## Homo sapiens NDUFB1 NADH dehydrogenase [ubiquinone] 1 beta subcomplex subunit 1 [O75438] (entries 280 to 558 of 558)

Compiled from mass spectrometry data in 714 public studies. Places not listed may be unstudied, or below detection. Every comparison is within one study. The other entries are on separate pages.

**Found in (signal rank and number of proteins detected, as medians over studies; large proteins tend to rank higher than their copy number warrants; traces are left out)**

- NT2-D1 cells	rank 2600 of 4800 (1 study)
- CD3+ T cells	rank 2100 of 3100 (1 study)
- keratinocytes	rank 2500 of 4300 (3 studies, 2100 to 3300)
- SUP-T1 cells	rank 2100 of 3100 (1 study)
- DU145 cells	rank 3000 of 6200 (2 studies, 2500 to 3600)
- bone marrow plasma cells	rank 2700 of 4900 (2 studies, 2500 to 2900)
- WM239A cells	rank 3200 of 7200 (1 study)
- EOL-1 cells	rank 2900 of 5900 (1 study)
- naive T cells	rank 2800 of 5400 (1 study)
- LS180 cells	rank 4000 of 11000 (1 study)
- gastric cancer cell lines	rank 3400 of 7500 (1 study)
- HepAD38 cells	rank 2600 of 4400 (1 study)
- breast	rank 3200 of 6600 (2 studies, 2600 to 3700)
- VCaP cells	rank 3100 of 6300 (2 studies, 1800 to 4400)
- gingival fibroblasts (Homo sapiens with Human alphaherpesvirus 1)	rank 2800 of 5200 (1 study)
- HUVEC-CS cells	rank 3000 of 5900 (1 study)
- coronary artery endothelial cells	rank 2700 of 4800 (1 study)
- endothelial colony forming cells	rank 3600 of 8300 (1 study)
- memory T cells	rank 2900 of 5500 (1 study)
- skull	rank 2800 of 5100 (1 study)
- colon cancer cells	rank 3100 of 6100 (1 study)
- medulloblastoma	rank 3500 of 7700 (2 studies, 2700 to 4200)
- intermediate monocytes	rank 2600 of 4100 (1 study)
- HSMM-C3 cells	rank 2600 of 4100 (1 study)
- KM12C cells	rank 3300 of 6800 (1 study)
- THP-1 cells (Homo sapiens with Semliki Forest virus)	rank 2800 of 4900 (1 study)
- acute myeloid leukemia cells	rank 2600 of 4300 (1 study)
- pancreatic duct-like organoids	rank 2900 of 5200 (2 studies, 2300 to 3500)
- MIA PaCa-2 cells	rank 3100 of 6100 (5 studies, 1200 to 3700)
- SH-SY5Y cells	rank 3500 of 7300 (8 studies, middle half 2900 to 3900)
- OE33 cells	rank 3000 of 5500 (1 study)
- lentoid bodies	rank 3800 of 8700 (1 study)
- Caco-2 cells (Homo sapiens with Severe acute respiratory syndrome coronavirus 2)	rank 2800 of 4900 (1 study)
- mesenchymal stem cells	rank 3400 of 6800 (3 studies, 2100 to 3900)
- OCI-AML3 cells	rank 3200 of 6000 (1 study)
- cancer cell lines	rank 3500 of 7300 (1 study)
- MRC-5 cells	rank 2900 of 4700 (2 studies, 1600 to 4100)
- ME-1 cells	rank 3200 of 5800 (1 study)
- A549-hACE2 cells	rank 3400 of 6700 (1 study)
- low-grade serous ovarian carcinoma cell lines	rank 3100 of 5500 (1 study)
- BJ-5ta cells	rank 3400 of 6400 (1 study)
- SK-MEL-28 cells	rank 4400 of 11000 (1 study)
- prostate cancer organoids	rank 3500 of 7100 (1 study)
- THP-1 macrophages	rank 3100 of 5500 (3 studies, 1600 to 3700)
- A375 cells	rank 3400 of 6400 (8 studies, middle half 1400 to 3500)
- RH36 cells	rank 2800 of 4300 (1 study)
- U-87 MG cells	rank 3800 of 7900 (2 studies, 3400 to 4200)
- Kasumi-1 cells	rank 3100 of 5200 (2 studies, 2300 to 3800)
- HEK293A cells	rank 2800 of 4400 (1 study)
- SW1990 cells	rank 3600 of 7000 (1 study)
- AC16 cells	rank 3500 of 6500 (2 studies, 2700 to 4200)
- AML blasts	rank 3300 of 5800 (2 studies, 2700 to 3900)
- PLB-985 cells	rank 3300 of 5900 (1 study)
- valve interstitial cells	rank 3800 of 7600 (1 study)
- GAMG cells	rank 3700 of 7000 (2 studies, 2900 to 4400)
- A549-ACE2 cells	rank 3200 of 5400 (2 studies, 3000 to 3400)
- blastocyst	rank 3300 of 5800 (1 study)
- endothelial cells	rank 2900 of 4300 (1 study)
- SK-MEL-239 cells	rank 3000 of 4700 (1 study)
- CD34+ bone marrow cells	rank 2800 of 4100 (1 study)
- TT cells	rank 4000 of 8100 (1 study)
- A549-hACE2 cells (Homo sapiens with Severe acute respiratory syndrome coronavirus 2)	rank 3700 of 6700 (1 study)
- SNU-C5 cells (Homo sapiens with Escherichia coli)	rank 4300 of 9100 (1 study)
- Flp-In 293 cells	rank 3900 of 7700 (1 study)
- U2OS cells	rank 3900 of 7600 (7 studies, 2600 to 5600)
- articular chondrocytes	rank 3800 of 7200 (1 study)
- dermal fibroblasts	rank 3200 of 5000 (5 studies, 2000 to 4900)
- MDA-MB-468 cells	rank 4200 of 8800 (2 studies, 3800 to 4700)
- MCF7 and T47D cells	rank 3900 of 7400 (1 study)
- skull bone marrow	rank 3000 of 4300 (1 study)
- hESC-derived organoids	rank 3900 of 7200 (1 study)
- OCI-AML2 cells	rank 3100 of 4400 (1 study)
- A549-ACE2 cells (Homo sapiens with Severe acute respiratory syndrome-related coronavirus)	rank 3500 of 5700 (1 study)
- SKM-1 cells	rank 3600 of 6000 (1 study)
- NB4 cells	rank 3600 of 6000 (1 study)
- A549-ACE2 cells (Homo sapiens with Severe acute respiratory syndrome coronavirus 2)	rank 3400 of 5400 (2 studies, 3400 to 3500)
- PNT1A cells	rank 3400 of 5300 (1 study)
- HPAC cells	rank 3700 of 6100 (1 study)
- SNU-C5 cells	rank 4200 of 8000 (1 study)
- SU.86.86 cells	rank 4200 of 7900 (1 study)
- LNCaP AI cells	rank 3800 of 6700 (1 study)
- SKOV3-IP1 cells	rank 3700 of 6300 (1 study)
- KG-1a cells	rank 3600 of 6000 (1 study)
- medulloblastoma tumor	rank 4300 of 8300 (1 study)
- liver spheroids	rank 3600 of 5900 (1 study)
- intestinal epithelial cell monolayers	rank 3500 of 5500 (1 study)
- SIG-M5 cells	rank 3600 of 5800 (1 study)
- U-937 cells	rank 3400 of 5100 (4 studies, 1700 to 4600)
- ARPE-19 cells	rank 3900 of 6600 (2 studies, 3000 to 4700)
- GP2d cells	rank 3900 of 6700 (1 study)
- intestinal organoid monolayers (Homo sapiens with microbial community)	rank 3800 of 6300 (1 study)
- HAP1 cells	rank 4100 of 7300 (4 studies, 3200 to 5600)
- KYSE-270 cells	rank 4400 of 8300 (1 study)
- OCI-AML5 cells	rank 3700 of 5900 (1 study)
- testis	rank 3600 of 5700 (1 study)
- iPSC-derived neuronal cells	rank 4300 of 7600 (1 study)
- adrenal gland	rank 4000 of 6900 (2 studies, 3700 to 4400)
- proximal tubular epithelial cells	rank 3900 of 6400 (1 study)
- Ewing sarcoma cells	rank 4200 of 7300 (1 study)
- EGI-1 cells	rank 3700 of 5800 (1 study)
- SD-1 cells	rank 3700 of 5700 (1 study)
- retinal pigment epithelium	rank 4200 of 7100 (1 study)
- MM6 cells	rank 3800 of 5900 (1 study)
- SW620 cells	rank 4200 of 7300 (2 studies, 4100 to 4300)
- trophectoderm-like cells	rank 4600 of 8600 (1 study)
- SK-N-BE(2) cells (Homo sapiens with Human alphaherpesvirus 3)	rank 3800 of 5600 (1 study)
- Calu-3 cells (Homo sapiens with Severe acute respiratory syndrome coronavirus 2)	rank 4400 of 7500 (2 studies, 4000 to 4800)
- lung tumor	rank 4000 of 5900 (2 studies, 3300 to 4600)
- PL-21 cells	rank 3900 of 5700 (1 study)
- KG-1 cells	rank 4000 of 6000 (1 study)
- Mono-Mac-6 cells	rank 4000 of 6000 (1 study)
- SET-2 cells	rank 4000 of 5900 (1 study)
- iPSC-derived neurons	rank 4500 of 7400 (2 studies, 3300 to 5700)
- HEL92.1.7 cells	rank 4000 of 5800 (1 study)
- AsPC-1 cells	rank 4300 of 6700 (1 study)
- LP-1 cells	rank 4800 of 8100 (1 study)
- TEX cells	rank 4400 of 6800 (1 study)
- MEL202 R625G-DEG cells	rank 4700 of 7900 (1 study)
- RS4;11 cells	rank 4100 of 5800 (1 study)
- placenta barrier model	rank 4500 of 7000 (1 study)
- OPM-2 cells	rank 4900 of 8100 (1 study)
- iPSC-derived neural cells	rank 5000 of 8300 (1 study)
- foreskin fibroblasts	rank 4700 of 7200 (1 study)
- KM12SM cells	rank 4600 of 6700 (1 study)
- cultured breast cell line	rank 4700 of 6900 (1 study)
- CD34+ hematopoietic stem/progenitor cells	rank 4700 of 7000 (1 study)
- 1BR3-hTERT cells	rank 4900 of 7400 (1 study)
- pancreatic tumor	rank 5100 of 8200 (2 studies, 4300 to 6000)
- metastatic pancreatic ductal adenocarcinoma tumor	rank 4800 of 7000 (1 study)
- OCI-Ly1 cells	rank 5100 of 7900 (1 study)
- embryoid bodies	rank 5000 of 7200 (1 study)
- 1321N1 cells	rank 6100 of 11000 (1 study)
- melanoma	rank 5100 of 7300 (1 study)
- LS1034 cells	rank 5300 of 7900 (1 study)

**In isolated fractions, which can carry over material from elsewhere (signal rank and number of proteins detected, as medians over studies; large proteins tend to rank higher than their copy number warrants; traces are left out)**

- induced pluripotent stem cells, mitochondria-enriched membranes	rank 95 of 3300 (1 study)
- neuroblastoma xenograft, plasma membrane	rank 190 of 4300 (1 study)
- HCT116 cells, mitochondria	rank 220 of 2700 (1 study)
- U2OS cells, mitochondria-enriched membranes	rank 280 of 3900 (1 study)
- Jurkat cells, SMA-resistant membranes	rank 180 of 1500 (1 study)
- P493-6 cells, membranes	rank 240 of 2700 (1 study)
- K562 cells, mitochondria insoluble fraction	rank 240 of 2700 (1 study)
- SK-N-AS cells, plasma membrane	rank 360 of 4400 (1 study)
- SK-N-BE(2)-C cells, plasma membrane	rank 430 of 4900 (1 study)
- skeletal muscle, mitochondria-enriched fraction	rank 210 of 1100 (1 study)
- K562 cells, SMA-resistant membranes	rank 180 of 710 (1 study)
- fibroblasts, mitochondria-enriched membranes	rank 420 of 3100 (1 study)
- IMR-5 cells, plasma membrane	rank 520 of 4500 (1 study)
- HEK293 cells, mitochondria	rank 430 of 2900 (5 studies, 160 to 750)
- Kelly cells, plasma membrane	rank 490 of 3400 (1 study)
- K562 cells, mitochondria soluble fraction	rank 430 of 2200 (1 study)
- substantia nigra, neuromelanin granules	rank 400 of 1800 (1 study)
- U2OS cells, mitochondrial membranes	rank 570 of 3600 (1 study)
- kidney tubulointerstitium, cellular fraction	rank 440 of 2000 (1 study)
- NB-EBC1 cells, plasma membrane	rank 700 of 5000 (1 study)
- HEK293T cells, mitochondria	rank 530 of 2800 (3 studies, 180 to 640)
- dermal fibroblasts, extracellular matrix	rank 380 of 1400 (1 study)
- SH-SY5Y cells, cell surface	rank 520 of 2300 (1 study)
- iPSC-derived cardiac fibroblast matrix, decellularized extracellular matrix	rank 850 of 5700 (1 study)
- MCF7 cells, membrane and organelle fraction	rank 490 of 1800 (1 study)
- brain white matter, myelin	rank 810 of 4600 (1 study)
- IMR-90 cells, insoluble fraction	rank 1100 of 7300 (1 study)
- K562 cells, mitochondria	rank 740 of 3100 (1 study)
- retina, RIPA buffer extract	rank 900 of 4600 (1 study)
- umbilical vein endothelial cells, mitochondria	rank 720 of 2900 (1 study)
- IMR-90 cells, soluble fraction	rank 1100 of 7100 (1 study)
- SH-SY5Y cells, plasma membrane	rank 930 of 4600 (1 study)
- NBL-S cells, plasma membrane	rank 1100 of 4800 (1 study)
- engineered vascular tissue, soluble extract	rank 1700 of 8100 (1 study)
- NLF cells, plasma membrane	rank 1300 of 4300 (1 study)

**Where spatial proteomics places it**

- mitochondrion	NCI-H1975 cells, NCI-H2009 cells, NCI-H727 cells, Flp-In 293 cells, MRC-5 cells, fibroblasts, HFFF2 cells, U2OS cells, HEK293 cells, iNeurons, iPSC-CMs, A549 cells

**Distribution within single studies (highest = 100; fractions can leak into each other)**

- hepatocytes 100, hepatic stellate cells 27, Kupffer cells 21, liver sinusoidal endothelial cells 21
- HL-60 cells 100, EOL-1 cells 53, MM1 cells 51, OCI-AML3 cells 49, down to OCI-AML2 cells 14
- TT cells 100, SU.86.86 cells 83, KYSE-270 cells 68, COR-L24 cells 25
- CAL-33 cells 100, SK-N-AS cells 72, HEK293T cells 64, Jurkat cells 49
- HepG2 cells 100, PLC/PRF/5 cells 93, Huh7 cells 79, HuH-1 cells 79, down to Huh-6 cells 51
- MCF10A cells 100, BT-549 cells 36, MDA-MB-231 cells 20
- fractions of MDA-MB-231 cells: motile vesicles 100, blebbisomes 85, large extracellular vesicles 22, small extracellular vesicles 1

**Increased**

- 6 Gy irradiation (48 h) vs untreated, in PBRM1 knockout cells [human 1BR3-hTERT immortalized fibroblasts]: 1.4-fold (n=2)
- 3D culture vs 2D adherent culture, control shGFP cells [human A673 Ewing sarcoma cells]: 1.5-fold (n=3)
- osteogenic induction for 14 days vs growth medium (day 0), mock control cells [human ASC/TERT1 adipose-derived mesenchymal stem cells carrying an empty vector]: 2.1-fold (n=3)
- adipogenic differentiation (14 days) vs undifferentiated [human bone marrow-derived mesenchymal stromal cells expanded in culture]: 2.7-fold (n=5)
- triple-negative breast tumor vs matched adjacent non-tumor tissue [surgically resected breast tissue from patients with triple-negative breast cancer]: 2.4-fold (n=9)
- cortical organoids (IDMA medium) vs undifferentiated iPSCs [10-week cortical organoids differentiated from human induced pluripotent stem cells vs human induced pluripotent stem cells (UCLiOO017-A-1 line)]: 5.5-fold (n=3)
- cortical organoids (BrainPhys medium) vs undifferentiated iPSCs [10-week cortical organoids differentiated from human induced pluripotent stem cells vs human induced pluripotent stem cells (UCLiOO017-A-1 line)]: 6.6-fold (n=3)
- YRDC knockdown vs control knockdown, both in high threonine medium [human GSC456 glioblastoma stem cells]: 1.4-fold (n=4)
- YME1L siRNA vs control siRNA, in wild type [mitochondria isolated from human HEK293 cells]: 1.8-fold (n=3)
- AOX expression in COX6B1 knockout vs COX6B1 knockout [human HEK293 cells]: 2.4-fold (n=3)
- CerS6-Flag transfection vs empty vector [human HEK293T cells]: 1.9-fold (n=4)
- OX40L overexpression vs wild type [human HEK293T cells]: quantified only in OX40L cells (n=4)
- serum-free substitute vs fetal bovine serum at seeding, 3 weeks culture [3D spheroids of primary human hepatocytes]: 1.5-fold (n=4)
- HCMV infection (72 h) vs mock, in wild-type cells [human HFF-1 foreskin fibroblasts]: 1.6-fold (n=4)
- narciclasine (24 h) vs DMSO [human HMC3 microglial cells]: 1.6-fold (n=3)
- Torin2 (24 h) vs DMSO [human HMC3 microglial cells]: 1.6-fold (n=3)
- RSL3 vs vehicle (DMSO) [human HT-1080 fibrosarcoma cells]: 1.4-fold (n=3)
- replicative senescent vs proliferative, both ATP-supplemented [NP-40-insoluble fraction of human IMR90 lung fibroblasts]: 1.7-fold (n=4)
- day 7 of neuronal induction vs undifferentiated iPSCs [human iPSC-derived cells carrying doxycycline-inducible NGN2, cultured feeder-free]: 1.7-fold (n=3)
- day 14 of neuronal induction vs undifferentiated iPSCs [human iPSC-derived cells carrying doxycycline-inducible NGN2, cultured feeder-free]: 1.9-fold (n=3)
- iPSC 201B7 vs parental dermal fibroblasts [human induced pluripotent stem cells 201B7 vs human dermal fibroblasts HDF1388 in culture]: 2.4-fold (n=3)
- day 60 vs day 5 of maturation, wild type [human iPSC-derived cardiomyocytes]: 3.7-fold (n=3)
- day 60 vs day 5 of maturation, cTnC D65A mutant [human iPSC-derived cardiomyocytes]: 11-fold (n=3)
- day 7 of differentiation vs day 0 iPSCs [human Ff-I01 iPSCs differentiated into hepatocyte-like cells in 2D culture]: 1.5-fold (n=3)
- day 11 of differentiation vs day 0 iPSCs [human Ff-I01 iPSCs differentiated into hepatocyte-like cells in 2D culture]: 1.4-fold (n=3)
- day 13 of differentiation vs day 0 iPSCs [human Ff-I01 iPSCs differentiated into hepatocyte-like cells in 2D culture]: 1.9-fold (n=3)
- day 17 of differentiation vs day 0 iPSCs [human Ff-I01 iPSCs differentiated into hepatocyte-like cells in 2D culture]: 3.6-fold (n=2)
- day 21 of differentiation vs day 0 iPSCs [human Ff-I01 iPSCs differentiated into hepatocyte-like cells in 2D culture]: 2.7-fold (n=3)
- apical-out suspension culture vs Matrigel culture, both in differentiation medium for 6 days [human jejunal enteroids derived from adult stem cells]: 1.8-fold (n=4)
- erdafitinib-resistant vs parental [human JMSU1 bladder cancer cells]: 1.7-fold (n=3)
- lymphocyte-rich hepatocellular carcinoma vs adjacent normal tissue [formalin-fixed paraffin-embedded liver tissue from patients with hepatocellular carcinoma]: quantified only in lymphocyte-rich HCC (n=13)
- MALAT1 knockdown vs negative control [human LM3 hepatocellular carcinoma cells]: quantified only in MALAT1 knockdown (n=3)
- LNCaP prostate cancer cells vs benign RWPE-1 cells, both in MEM [human LNCaP prostate cancer cells vs human RWPE-1 benign prostate epithelial cells]: 1.6-fold (n=3)
- palbociclib (7 days) vs DMSO, in serum-containing medium [human MDA-MB-231 breast cancer cells]: 1.6-fold (n=2)
- palbociclib (7 days) vs DMSO, serum-free medium for the last 24 h [human MDA-MB-231 breast cancer cells]: 1.7-fold (n=3)
- formalin-fixed paraffin-embedded vs fresh frozen preservation [WHO grade I meningioma tumour tissue from patients]: 3.4-fold (n=8)
- 100 nM crenolanib vs DMSO control [human MOLM-14 acute myeloid leukemia cells]: 1.3-fold (n=3)
- crenolanib plus HPI-1 combination vs DMSO control [human MOLM-14 acute myeloid leukemia cells]: 1.5-fold (n=3)
- PRLX-93936 (500 nM, 10 h) vs DMSO [human PANC-1 pancreatic cancer cells]: 1.6-fold (n=3)
- day 59 duct-like organoids vs day 13 pancreatic progenitors [pancreatic cells differentiated in vitro from human embryonic stem cell line HUES8]: 1.7-fold (n=3)
- olaparib plus abiraterone vs olaparib alone (24 h) [patient-derived organoids from metastatic prostate cancer (line B110L)]: 2-fold (n=2)
- 10 µM TBBPS vs DMSO (8 days) [in vitro differentiated human SGBS adipocytes]: 1.6-fold (n=4)
- retinoic acid in 10% FBS for 6 days vs undifferentiated [human SH-SY5Y neuroblastoma cells]: 2.7-fold (n=3)
- long-term endurance training vs untrained, in men [vastus lateralis skeletal muscle of adult men]: 1.4-fold (n=9)
- long-term endurance training vs untrained, in women [vastus lateralis skeletal muscle of adult women]: 1.6-fold (n=8)
- day 60 vs day 40 [intact dorsal forebrain-enriched telencephalic organoids grown from human H9 embryonic stem cells]: 1.5-fold (n=3)

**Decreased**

- PeS-9 (4 µM, 48 h) vs DMSO vehicle [human 22Rv1 prostate cancer cells]: 2.5-fold (n=3)
- TGS1 knockdown vs control shRNA [human acute myeloid leukaemia cells]: 1.8-fold (n=3)
- LPS (24 h) vs untreated [differentiated polarized monolayers of human ARPE-19 cells]: 1.3-fold (n=3)
- BT-549 triple-negative breast cancer cells vs non-tumorigenic MCF-10A cells [human BT-549 breast cancer cells vs human MCF-10A breast epithelial cells]: 2.6-fold (n=9)
- IMT1 (48 h) vs untreated [cultured human cancer cells]: 2.4-fold (n=5)
- IMT1 (96 h) vs untreated [cultured human cancer cells]: 4.3-fold (n=5)
- day 43 vs day 0 of differentiation [human cerebral organoids derived from stem cells]: 1.5-fold (n=4)
- day 70 vs day 0 of differentiation [human cerebral organoids derived from stem cells]: 1.5-fold (n=4)
- day 120 vs day 0 of differentiation [human cerebral organoids derived from stem cells]: 1.7-fold (n=4)
- 1% O2 vs 20% O2 for 7 days [primary human coronary artery endothelial cells cultured for 7 days]: 1.7-fold (n=5)
- Barth syndrome vs non-failing donors [left ventricular heart tissue of humans]: 3.9-fold (n=13)
- ATP5MG-tFT expression vs no fusion protein [human HEK293 Flp-In T-REx cells]: 2.5-fold (n=4)
- ATP5MG-tFT vs ILE-Deg-tFT expression [human HEK293 Flp-In T-REx cells]: 1.7-fold (n=4)
- GTPBP8 knockout vs wild type [mitochondria isolated from human HEK293 cells]: 4.1-fold (n=3)
- COX6B1 knockout vs wild type [human HEK293 cells]: 3.3-fold (n=3)
- ATP5F1B knockout vs wild type [human HEK293 cells]: 3.6-fold (n=3)
- SDHA knockout vs control [human HEK293 cells]: 2.2-fold (n=3)
- ATP5PD knockout vs wild type [human HEK293T cells]: 2-fold (n=3)
- MG132 vs DMSO in complete medium [human HEK293T cells]: 1.7-fold (n=4)
- PRMT6 knockout vs none, both in JMJD5 knockout cells [human HepG2 cells]: 2-fold (n=3)
- elesclomol with CuCl2 vs vehicle (DMSO) [human HT-1080 fibrosarcoma cells]: 1.5-fold (n=3)
- day 1 vs day 0 of neuronal differentiation [H9 human embryonic stem cells differentiating into induced neurons by NGN2 induction]: 1.9-fold (n=2)
- day 2 vs day 0 of neuronal differentiation [H9 human embryonic stem cells differentiating into induced neurons by NGN2 induction]: 1.7-fold (n=2)
- day 4 vs day 0 of neuronal differentiation [H9 human embryonic stem cells differentiating into induced neurons by NGN2 induction]: 1.4-fold (n=2)
- day 6 vs day 0 of neuronal differentiation [H9 human embryonic stem cells differentiating into induced neurons by NGN2 induction]: 1.3-fold (n=2)
- day 8 vs day 0 of neuronal differentiation [H9 human embryonic stem cells differentiating into induced neurons by NGN2 induction]: 1.6-fold (n=2)
- HSV-1 (MOI 1, 5 days) vs mock infection [human iPSC-derived (KOLF2.1J) neurons differentiated for 21 days]: 1.8-fold (n=3)
- chromophobe renal cell carcinoma tumour vs adjacent healthy kidney tissue [adjacent non-tumour kidney tissue from patients with chromophobe renal cell carcinoma]: 2.2-fold (n=10)
- hepatocellular carcinoma tumor vs adjacent non-tumor tissue [liver tissue from patients with hepatocellular carcinoma]: 1.7-fold (n=124)
- CL1-5 cell line vs CL1-0 cell line [membrane proteins from human lung adenocarcinoma cell lines]: 2.3-fold (n=3)
- MDA-MB-231 triple-negative breast cancer cells vs non-tumorigenic MCF-10A cells [human MDA-MB-231 breast cancer cells vs human MCF-10A breast epithelial cells]: 5.1-fold (n=9)
- E14 (1 µM, 18 h) vs DMSO [human MM.1S multiple myeloma cells]: 2.9-fold (n=4)
- day 21 neural stem cells vs day 0 iPSCs [3D neural stem cell spheroids derived from human SBAD2 iPSCs by neural induction vs human SBAD2 induced pluripotent stem cells]: 2.1-fold (n=5)
- EZH2 inhibitor vs DMSO [human OCI-Ly18 diffuse large B cell lymphoma cells]: 1.8-fold (n=4)
- DOT1L inhibitor plus EZH2 inhibitor vs DMSO [human OCI-Ly18 diffuse large B cell lymphoma cells]: 1.6-fold (n=4)
- 12 h after enzymatic dissociation vs undissociated monolayer [human induced pluripotent stem cell-derived retinal pigment epithelium monolayers]: 1.4-fold (n=3)
- 48 h after enzymatic dissociation vs undissociated monolayer [human induced pluripotent stem cell-derived retinal pigment epithelium monolayers]: 1.5-fold (n=3)
- SORD neuropathy vs healthy controls [gastrocnemius muscle biopsies from humans]: 12-fold (n=3)
- temozolomide for 21 days vs untreated [human U251 glioblastoma cells under continuous temozolomide treatment]: 2.2-fold (n=5)
- H2O2 (60 min) vs untreated [chromatin fraction of human U2OS cells]: 2-fold (n=4)

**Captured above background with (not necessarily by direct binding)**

- TMEM126A-Flag pull-down vs wild-type control, digitonin [anti-FLAG pull-downs from human cultured cells]: quantified only in TMEM126A-Flag Dig (n=3)
- NDUFA9 pull-down vs mitochondrial-targeted control, empty vector, DMSO [streptavidin pull-downs of mitochondrial fractions from human cultured cells expressing TurboID (BF) fusions]: 6.1-fold (n=3)
- NDUFAB1-FLAG pull-down vs wild-type control pull-down [anti-FLAG pull-downs from human HEK293T cells]: 5.5-fold (n=3)
- 673A-Ald probe pull-down vs DMSO no-probe control [streptavidin pull-downs from human cells with doxycycline-induced NRAS Q61R expression after 14 days of senescence induction]: quantified only in 673A-Ald probe (n=4)
- 673A-MA probe pull-down vs DMSO no-probe control [streptavidin pull-downs from human cells with doxycycline-induced NRAS Q61R expression after 14 days of senescence induction]: quantified only in 673A-MA probe (n=4)

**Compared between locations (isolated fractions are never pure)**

- primary adipocytes vs stromal vascular fraction [Homo sapiens]: 1.5-fold lower (n=7)
- density fraction 7 (mitochondria-enriched EVs) vs fraction 4 (endo-lysosomal-enriched EVs) [extracellular vesicles isolated by density gradient from postmortem brain tissue of individuals with Alzheimer's disease]: 5.2-fold higher (n=8)
- hepatic stellate cells vs hepatocytes [Homo sapiens]: 3.6-fold lower (n=3)
- HepG2 cells vs PH5CH hepatocytes [Homo sapiens]: 1.7-fold higher (n=3)
- liver sinusoidal endothelial cells vs hepatocytes [Homo sapiens]: 4.8-fold lower (n=3)
- MoVes vs small EVs [extracellular vesicles from human MDA-MB-231 breast cancer cells]: 580-fold higher (n=3)
- nucleus vs whole cell input [human neural stem cells]: 1.6-fold lower (n=4)
- hSYN1::dTomato+ neurons vs SOX2::EGFP+ progenitors at day 60 [Homo sapiens]: 1.6-fold higher (n=3)
- hSYN1::dTomato+ neurons vs SOX2::EGFP+ progenitors at day 90 [Homo sapiens]: 1.8-fold higher (n=3)
- SCC-25 cells vs HSC-6 cells [Homo sapiens]: 2.1-fold lower (n=3)
- type 2 vs type 1 fibres, before training [Homo sapiens]: 3.7-fold lower (n=4)